# Equus caballus SYAP1 (synapse associated protein 1)

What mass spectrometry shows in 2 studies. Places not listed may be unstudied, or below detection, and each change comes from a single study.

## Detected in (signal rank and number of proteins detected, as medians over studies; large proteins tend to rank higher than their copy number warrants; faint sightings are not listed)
myofibroblasts  #2100 of 3200 (1 study)
left atrium  #2600 of 4500 (1 study)
right atrium  #2600 of 4800 (1 study)
right ventricle  #2800 of 4600 (1 study)
left ventricle  #2800 of 4500 (1 study)